H671_3g8566 (Ragulator complex protein LAMTOR1) in Cricetulus griseus

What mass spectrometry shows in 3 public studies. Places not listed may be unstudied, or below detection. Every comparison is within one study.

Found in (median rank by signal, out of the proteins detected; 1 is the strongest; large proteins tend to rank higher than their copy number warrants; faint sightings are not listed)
CHO-K1GS cells  no. 1400 of 4700 (1 study)
CHO-K1 cells  no. 2600 of 5000 (2 studies, 2300 to 2800)

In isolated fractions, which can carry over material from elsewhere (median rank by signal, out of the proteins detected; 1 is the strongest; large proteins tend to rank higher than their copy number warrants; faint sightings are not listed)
CHO cells, subcellular fractions pooled  no. 590 of 4600 (1 study)